Bos taurus KARS (Lysine--tRNA ligase)

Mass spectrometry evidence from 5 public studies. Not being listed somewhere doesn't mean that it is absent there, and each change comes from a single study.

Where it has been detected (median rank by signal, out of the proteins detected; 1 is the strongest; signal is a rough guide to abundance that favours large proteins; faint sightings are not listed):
MDBK cells (Bos taurus with Caprine alphaherpesvirus 1); #400 of 3100 (1 study)
MDBK cells; #400 of 3100 (1 study)
anterior pituitary; #840 of 3800 (1 study)
endometrial epithelial cells; #570 of 1700 (1 study)
testis; #940 of 4400 (1 study)
cumulus cells; #760 of 2100 (1 study)